Bromodomain containing 3 (BRD3), Chlorocebus sabaeus [A0A0D9RSS2]

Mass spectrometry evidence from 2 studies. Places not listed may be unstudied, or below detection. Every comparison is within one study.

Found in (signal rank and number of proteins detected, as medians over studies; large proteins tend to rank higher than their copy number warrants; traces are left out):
* COS-7 cells  no. 3200 of 7900 (1 study)
* Vero E6 cells  no. 2900 of 6100 (1 study)
* Vero E6 cells (Chlorocebus sabaeus with Severe acute respiratory syndrome coronavirus 2)  no. 3000 of 6100 (1 study)